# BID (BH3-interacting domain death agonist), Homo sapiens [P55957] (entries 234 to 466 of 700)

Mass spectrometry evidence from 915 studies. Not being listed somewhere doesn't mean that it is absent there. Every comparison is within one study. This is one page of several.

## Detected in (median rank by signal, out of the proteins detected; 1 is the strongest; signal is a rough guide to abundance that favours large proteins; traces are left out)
monocytes (Homo sapiens with Zika virus)  no. 1300 of 2800 (1 study)
H1688 cells  no. 1200 of 2200 (1 study)
cancer cell lines  no. 2100 of 6900 (2 studies, 1800 to 2400)
HaCaT cells  no. 1300 of 2700 (4 studies, 550 to 1800)
HGEK-16 gingival keratinocytes  no. 1400 of 3100 (1 study)
IMR-32 cells  no. 1400 of 3200 (1 study)
Hs 766T cells  no. 1200 of 2100 (1 study)
cardiac endothelial cells  no. 2300 of 8400 (1 study)
naive T cells  no. 1900 of 5400 (1 study)
U2OS cells  no. 1800 of 4800 (14 studies, middle half 1700 to 2600)
HPDE cells  no. 1300 of 2500 (1 study)
Huh1 cells  no. 1900 of 5900 (2 studies, 1300 to 2600)
MKL-1 cells (Homo sapiens with Merkel cell polyomavirus)  no. 1600 of 3900 (1 study)
SeAx cells  no. 1500 of 3500 (1 study)
iPSC-derived microglia  no. 1800 of 4800 (4 studies, 750 to 3000)
CD4+ T cells  no. 2300 of 7700 (3 studies, 1500 to 4200)
pancreatic duct-like organoids  no. 1800 of 5200 (2 studies, 1000 to 2700)
MKN45 cells  no. 1300 of 2400 (1 study)
A549 cells  no. 2000 of 6300 (23 studies, middle half 1400 to 2600)
BT-20 cells  no. 2000 of 6000 (2 studies, 380 to 3600)
HGEK-16 gingival keratinocytes (Homo sapiens with Aggregatibacter aphrophilus with Aggregatibacter actinomycetemcomitans)  no. 1500 of 3300 (1 study)
AML blasts  no. 2000 of 5800 (2 studies, 1200 to 2800)
LN-18 cells  no. 1200 of 2300 (1 study)
skin fibroblasts  no. 1800 of 4500 (5 studies, 430 to 3000)
MAST109 cells  no. 2400 of 8700 (1 study)
bone marrow reticulocytes  no. 1100 of 1700 (1 study)
Ramos cells  no. 1800 of 4500 (5 studies, 1400 to 2100)
H460 cells  no. 1800 of 4800 (2 studies, 1700 to 1900)
A549 cells (Homo sapiens with Influenza A virus)  no. 2200 of 7100 (4 studies, 1700 to 4300)
HEK293T cells  no. 2000 of 5600 (34 studies, middle half 1300 to 2500)
Capan-2 cells  no. 1300 of 2400 (3 studies, 1100 to 2500)
kidney endothelial cells  no. 2400 of 8500 (1 study)
HFE145 cells  no. 1300 of 2400 (1 study)
colorectal adenoma  no. 1900 of 5200 (2 studies, 1500 to 2300)
urothelial tumor cells  no. 1600 of 3700 (1 study)
acute myeloid leukemia cells  no. 1800 of 4300 (1 study)
mesenchymal stem cells  no. 2100 of 6300 (3 studies, 1500 to 4000)
T47D cells  no. 2000 of 5600 (5 studies, 1200 to 3700)
urothelial tumoroids  no. 1700 of 3800 (1 study)
cholangiocytes  no. 2300 of 7500 (1 study)
HT-1080 cells  no. 1900 of 5000 (5 studies, 910 to 3900)
PL45 cells  no. 1300 of 2500 (1 study)
BT-474 cells  no. 2100 of 6100 (3 studies, 2000 to 2200)
Calu-3 cells (Homo sapiens with Severe acute respiratory syndrome coronavirus 2)  no. 2300 of 7400 (4 studies, 1000 to 4700)
myoblasts (Homo sapiens with Zika virus)  no. 1600 of 3300 (1 study)
intestine  no. 1300 of 2200 (1 study)
MDA-MB-231 cells  no. 1900 of 4900 (26 studies, middle half 1500 to 2700)
A549 cells (Homo sapiens with Human adenovirus C serotype 5)  no. 2100 of 5600 (1 study)
cultured breast cell line  no. 2300 of 6900 (1 study)
THP-1 macrophages (Homo sapiens with Vaccinia virus)  no. 2300 of 7200 (1 study)
H226 cells  no. 1500 of 3100 (1 study)
KCNR cells  no. 2600 of 8700 (1 study)
Huh7 cells  no. 2300 of 6900 (9 studies, middle half 1500 to 3600)
A549 cells (Homo sapiens with Severe acute respiratory syndrome coronavirus 2)  no. 1900 of 4500 (3 studies, 1400 to 3100)
brown adipocytes  no. 1500 of 3100 (1 study)
SUP-T1 cells  no. 1500 of 3100 (1 study)
AC16 cells  no. 2200 of 6500 (2 studies, 2100 to 2300)
H4 neuroglioma cells  no. 1600 of 3500 (1 study)
melanoma cells  no. 2200 of 6100 (2 studies, 2000 to 2400)
tumor interstitial fluid  no. 1300 of 2200 (1 study)
patient-derived glioblastoma cells  no. 1800 of 4100 (1 study)
neuroblastoma cells  no. 1700 of 3800 (1 study)
myoblasts  no. 1600 of 3400 (1 study)
MD55A3 cells  no. 2500 of 7700 (1 study)
skeletal muscle fibers  no. 1300 of 2200 (1 study)
liver  no. 2000 of 4800 (16 studies, middle half 1600 to 2500)
luminal progenitor cells  no. 2200 of 5800 (1 study)
IMR-90 cells  no. 2600 of 8500 (1 study)
induced pluripotent stem cells  no. 2400 of 7100 (11 studies, middle half 2000 to 3500)
brain endothelial cells  no. 2700 of 8500 (1 study)
lung tumor  no. 2000 of 4700 (5 studies, 1500 to 4700)
ACHN cells  no. 1700 of 3400 (1 study)
conventional CD4+ T cells  no. 1600 of 3000 (1 study)
HEK293 cells  no. 2300 of 6100 (35 studies, middle half 1900 to 3000)
CD3+ T cells  no. 1600 of 3100 (1 study)
trophectoderm stem cells  no. 1600 of 3000 (1 study)
SK-HEP-1 cells  no. 1800 of 3600 (1 study)
DU145 cells  no. 2300 of 6200 (2 studies, 1800 to 2800)
bone marrow mesenchymal progenitor cells  no. 1700 of 3500 (1 study)
bone marrow mesenchymal stem cells  no. 1600 of 2900 (2 studies, 660 to 2500)
Mast97 cells  no. 2800 of 8700 (1 study)
induced regulatory T cells  no. 1700 of 3500 (1 study)
liver metastasis  no. 2500 of 7000 (1 study)
T24 cells  no. 2300 of 6100 (2 studies, 1500 to 3100)
regulatory T cells  no. 1700 of 3100 (1 study)
DLD-1 cells  no. 2000 of 4600 (7 studies, 1400 to 4300)
HUVEC  no. 2200 of 5400 (6 studies, 740 to 3200)
PeTa cells  no. 1800 of 3700 (1 study)
cerebral cortex  no. 2200 of 5500 (1 study)
NCI-H2030 cells  no. 2200 of 5600 (2 studies, 2000 to 2500)
SK-N-BE(2) cells (Homo sapiens with Human alphaherpesvirus 3)  no. 2200 of 5600 (1 study)
medulloblastoma  no. 2600 of 7700 (2 studies, 1900 to 3400)
A1847 cells  no. 2000 of 4400 (1 study)
LX-2 cells  no. 2600 of 7300 (2 studies, 1400 to 3800)
UM-UC-3 cells  no. 2000 of 4100 (2 studies, 1800 to 2100)
premotor cortex  no. 1900 of 3700 (1 study)
bone marrow mesenchymal stromal cells  no. 2300 of 5800 (1 study)
H1975 cells  no. 1700 of 3000 (1 study)
teratoma  no. 1800 of 3400 (1 study)
H1299 cells  no. 2600 of 7300 (3 studies, 1300 to 2700)
H1792 cells  no. 1700 of 2900 (1 study)
synovial fibroblasts  no. 2000 of 4100 (2 studies, 990 to 3000)
skull  no. 2000 of 4200 (2 studies, 1800 to 2200)
RD cells  no. 2700 of 7700 (2 studies, 2500 to 3000)
A375 cells  no. 2400 of 6100 (11 studies, middle half 2300 to 3100)
colorectal tumor  no. 2200 of 5100 (4 studies, 960 to 3500)
aortic endothelial cells  no. 2900 of 8600 (1 study)
NB1 cells  no. 2900 of 8300 (2 studies, 1700 to 4100)
T-REx-293 cells  no. 2600 of 7100 (2 studies, 2400 to 2900)
QH cells  no. 1900 of 3500 (1 study)
H1944 cells  no. 1600 of 2700 (1 study)
colon organoids  no. 1800 of 3300 (3 studies, 1200 to 3100)
U1 cells (Homo sapiens with Human immunodeficiency virus 1)  no. 2600 of 6400 (1 study)
frontal lobe  no. 1700 of 3000 (1 study)
SEM cells  no. 2900 of 8100 (1 study)
prostate cancer cells  no. 2900 of 8400 (2 studies, 1700 to 4100)
MNT-1 cells  no. 2400 of 5800 (2 studies, 2100 to 2800)
ovarian tumor  no. 2800 of 7300 (3 studies, 2700 to 3800)
cortical organoids  no. 2500 of 6100 (1 study)
LM2 cells  no. 2800 of 7400 (1 study)
SK-N-SH cells (Homo sapiens with Japanese encephalitis virus)  no. 1800 of 3200 (1 study)
WM-266-4 cells  no. 1600 of 2500 (1 study)
HFF-1 cells (Homo sapiens with Monkeypox virus)  no. 1800 of 3000 (1 study)
stem cell-derived cerebral organoids  no. 2400 of 5600 (1 study)
143B cells  no. 2200 of 4500 (1 study)
lentoid bodies  no. 3100 of 8700 (1 study)
myotubes  no. 2300 of 4800 (1 study)
HepAD38 cells  no. 2200 of 4400 (1 study)
PC-3 cells  no. 2600 of 6400 (5 studies, 2000 to 3100)
lymphoma cell lines  no. 3200 of 9100 (1 study)
NUGC-4 cells  no. 1600 of 2300 (1 study)
brain microvascular endothelial cells  no. 2300 of 4900 (5 studies, 2000 to 2600)
NCI-H1650 cells  no. 1900 of 3300 (1 study)
NT2-D1 cells  no. 2300 of 4800 (1 study)
iPSC-derived astrocytes  no. 2800 of 6900 (2 studies, 1300 to 4200)
dermal fibroblasts  no. 2300 of 4500 (4 studies, 1700 to 2800)
WaGa cells (Homo sapiens with Merkel cell polyomavirus)  no. 2200 of 4200 (1 study)
bone marrow plasma cells  no. 2400 of 4900 (2 studies, 1400 to 3300)
HK-2 cells (Homo sapiens with Severe acute respiratory syndrome coronavirus 2)  no. 2200 of 4300 (1 study)
Ewing sarcoma cells  no. 2900 of 7300 (1 study)
SK-N-SH cells  no. 2000 of 3300 (1 study)
dermal microvascular endothelial cells  no. 2800 of 6700 (2 studies, 2000 to 3600)
A375R cells  no. 2600 of 5600 (1 study)
BJ-5ta cells  no. 2700 of 6400 (1 study)
KGN cells  no. 2200 of 4200 (2 studies, 1400 to 3000)
endothelial cells  no. 2200 of 4300 (1 study)
CD8+ T cells  no. 1800 of 2600 (1 study)
Huh7 cells (Homo sapiens with MERS coronavirus)  no. 2800 of 6900 (1 study)
lung  no. 2400 of 4700 (3 studies, 2000 to 4700)
iPSC-derived cardiomyocyte differentiation culture  no. 2300 of 4400 (1 study)
breast tumor  no. 2400 of 4900 (3 studies, 2000 to 2900)
EA.hy926 cells  no. 3100 of 7900 (2 studies, 2800 to 3400)
skeletal muscle myotubes  no. 2000 of 3400 (2 studies, 1900 to 2200)
cancer-associated fibroblasts  no. 2900 of 6700 (2 studies, 2600 to 3100)
gastric cancer cell lines  no. 3000 of 7500 (1 study)
RC-K8 cells  no. 3100 of 7800 (1 study)
SK-N-SH cells (Homo sapiens with West Nile virus)  no. 2000 of 3200 (1 study)
Tig120 fibroblasts  no. 2100 of 3500 (1 study)
entorhinal cortex  no. 2400 of 4800 (1 study)
mesangial cells  no. 2900 of 6800 (1 study)
A-498 cells  no. 2600 of 5300 (2 studies, 1300 to 3900)
Caco-2 cells  no. 2700 of 6000 (4 studies, 2000 to 4900)
SW480 cells  no. 3000 of 7400 (6 studies, 1400 to 3900)
RKO cells  no. 2700 of 5900 (5 studies, 1400 to 4400)
oral squamous cell carcinoma  no. 2400 of 4600 (1 study)
A2780 cells  no. 2800 of 6100 (4 studies, 870 to 3300)
VCaP cells  no. 2800 of 6300 (2 studies, 1900 to 3800)
hESC-derived organoids  no. 3000 of 7200 (1 study)
colon submucosa/wall  no. 2000 of 3000 (1 study)
TEX cells  no. 3000 of 6800 (1 study)
SCaBER cells  no. 2600 of 5400 (1 study)
HPNE cells  no. 2500 of 4900 (1 study)
blood  no. 2100 of 3400 (1 study)
colon  no. 2400 of 4400 (3 studies, 2300 to 2700)
H9 embryonic stem cells  no. 2500 of 4600 (1 study)
peripheral blood mononuclear cells  no. 2900 of 6300 (3 studies, 570 to 3100)
endometrium  no. 2300 of 4000 (1 study)
CA1 region of hippocampus  no. 2700 of 5300 (1 study)
iPS cells  no. 2300 of 3800 (4 studies, 1800 to 2700)
hepatic stellate cells  no. 3000 of 6400 (1 study)
Hep3B2.1-7 cells  no. 3000 of 6600 (1 study)
HepG2 cells  no. 2900 of 6200 (15 studies, middle half 1900 to 3600)
SK-OV-3 cells  no. 2000 of 2900 (3 studies, 740 to 2600)
U-87 MG cells  no. 2800 of 5700 (2 studies, 1000 to 4500)
rectal cancer  no. 2400 of 4000 (1 study)
lung adenocarcinoma cells  no. 3200 of 7100 (2 studies, 2700 to 3700)
MCF7 and T47D cells  no. 3200 of 7400 (1 study)
aortic smooth muscle cells  no. 2700 of 5300 (1 study)
medulloblastoma tumor  no. 3500 of 8300 (1 study)
glioblastoma tumor  no. 2100 of 3100 (1 study)
HCCLM3 cells  no. 2900 of 5800 (1 study)
SK-MEL-28 cells  no. 2200 of 3100 (1 study)
MO3.13 cells  no. 2200 of 3100 (1 study)
brain organoids (Homo sapiens with Oropouche virus)  no. 2800 of 5200 (1 study)
N/TERT keratinocytes  no. 2700 of 4700 (1 study)
Caco-2 cells (Homo sapiens with Severe acute respiratory syndrome coronavirus 2)  no. 2800 of 5200 (3 studies, 2400 to 4900)
SNU-423 cells  no. 3200 of 6600 (1 study)
diffuse intrinsic pontine glioma cells  no. 2400 of 3800 (1 study)
U251 cells  no. 3200 of 6600 (2 studies, 2500 to 3800)
LGG275 astrocytoma cells  no. 2800 of 5300 (1 study)
thyroid gland  no. 2500 of 4100 (2 studies, 2400 to 2600)
liver spheroids  no. 3000 of 5900 (1 study)
colon mucosa  no. 2400 of 3700 (4 studies, 1600 to 2800)
hippocampus  no. 2900 of 5300 (1 study)
WM239A cells  no. 3300 of 7200 (1 study)
pericytes (Homo sapiens with Human immunodeficiency virus 1 with Severe acute respiratory syndrome coronavirus 2)  no. 3200 of 6500 (1 study)
glioblastoma cells  no. 3300 of 6800 (4 studies, 780 to 5000)
breast  no. 3400 of 7300 (1 study)
telencephalic organoids  no. 3100 of 5900 (1 study)
BxPC-3 cells  no. 2300 of 3300 (3 studies, 1400 to 2300)
anterior lens capsule  no. 3000 of 5500 (1 study)
LM3 cells  no. 2900 of 5300 (1 study)
perirhinal cortex  no. 2800 of 4900 (1 study)
GP2d cells  no. 3200 of 6200 (1 study)
choroid plexus organoids  no. 3200 of 6300 (1 study)
HFF-1 cells  no. 2800 of 4700 (4 studies, 1800 to 3000)
HFF-1 cells (Homo sapiens with Human betaherpesvirus 5)  no. 2900 of 5100 (1 study)
HFFF-TERT fibroblasts (Homo sapiens with Human betaherpesvirus 5)  no. 3600 of 7800 (1 study)
white matter  no. 3400 of 6900 (1 study)
SK-N-SH cells (Homo sapiens with Severe acute respiratory syndrome coronavirus 2)  no. 2800 of 4600 (1 study)
SW480 and SW620 cells  no. 2500 of 3700 (1 study)
pericytes (Homo sapiens with Severe acute respiratory syndrome coronavirus 2)  no. 3400 of 6500 (1 study)
skin  no. 2700 of 4100 (2 studies, 1800 to 3600)
KM12C cells  no. 3400 of 6800 (1 study)
brain  no. 3200 of 5700 (2 studies, 2500 to 3800)
AsPC-1 cells  no. 3100 of 5300 (2 studies, 1600 to 4500)
temporal cortex  no. 3100 of 5300 (1 study)
RPTEC/TERT1 cells  no. 2700 of 4000 (1 study)
NCI-H1975 cells  no. 3800 of 7900 (1 study)
colon goblet cells  no. 3500 of 6800 (1 study)
meibomian gland carcinoma cells  no. 2600 of 3800 (1 study)
cerebral organoids  no. 3300 of 6100 (3 studies, 3000 to 4800)
granulosa cells  no. 2900 of 4600 (1 study)